## Drosophila melanogaster dmGlut Dietary and metabolic glutamate transporter

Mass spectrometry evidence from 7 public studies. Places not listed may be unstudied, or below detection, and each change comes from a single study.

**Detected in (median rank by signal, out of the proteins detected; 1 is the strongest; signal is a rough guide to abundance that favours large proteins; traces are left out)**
larva [#940 of 5100 (2 studies, 460 to 1400)]
prepupa [#1800 of 6900 (1 study)]
midgut [#840 of 1400 (1 study)]
flight muscle [#1100 of 2200 (1 study)]
whole body [#2500 of 4900 (2 studies, 2000 to 2900)]

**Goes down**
P. entomophila infection (6 h) vs uninfected, in dissected guts of adult male Drosophila melanogaster: 1.5× (n=5)
P. entomophila infection (16 h) vs uninfected, in dissected guts of adult male Drosophila melanogaster: 2.4× (n=5)
P. entomophila infection (16 h) vs uninfected, in dissected guts of adult female Drosophila melanogaster: 3.9× (n=5)